**orf19.6596 (S-formylglutathione hydrolase), Candida albicans**

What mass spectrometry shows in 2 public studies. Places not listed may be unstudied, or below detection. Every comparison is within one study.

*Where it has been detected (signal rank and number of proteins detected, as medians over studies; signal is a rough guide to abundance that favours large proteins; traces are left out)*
• cultured cells — #310 of 3300 (1 study)
• bone marrow-derived macrophages (Mus musculus with Candida albicans) — #2600 of 9300 (1 study)

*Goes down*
• Candida albicans SC5314 cells | Spider medium vs YNB minimal medium | 1.8-fold (n=4)